**Large ribosomal subunit protein eL39y (RPL39B) in Arabidopsis thaliana**

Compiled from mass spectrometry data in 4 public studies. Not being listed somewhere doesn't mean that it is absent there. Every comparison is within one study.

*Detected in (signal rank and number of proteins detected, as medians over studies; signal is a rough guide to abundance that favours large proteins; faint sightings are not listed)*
• seedling [no. 3500 of 5100 (2 studies, 3200 to 3700)]

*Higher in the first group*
• leaves of 28-day-old Arabidopsis thaliana plants; pNHP1 line vs wild type: 1.8× (n=3)
• leaves of 28-day-old Arabidopsis thaliana plants; pNHP2 line vs wild type: 1.9× (n=3)
• 8-day-old dark-grown seedlings of Arabidopsis thaliana; lon1-1 mutant vs wild type Col-0: 2.1× (n=3)
• Arabidopsis thaliana plants; carbon starvation vs control with carbon, in atg8 nine-gene mutant: 1.5× (n=4)